# Streptomyces coelicolor ATP-dependent 6-phosphofructokinase 3 (pfkA3)

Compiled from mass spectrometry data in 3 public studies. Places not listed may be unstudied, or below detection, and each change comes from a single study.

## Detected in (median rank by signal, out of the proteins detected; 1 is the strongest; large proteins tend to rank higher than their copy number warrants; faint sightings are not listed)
- cultured cells [#1000 of 1800 (3 studies, 400 to 1200)]

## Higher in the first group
- strain 9H1A vs wild type — Streptomyces coelicolor colonies grown on SFM agar — 1.6× (n=3)

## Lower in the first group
- 41 h vs 29 h after inoculation (after vs before phosphate depletion) — mycelium of Streptomyces coelicolor M145 from batch fermentations — 5× (n=3)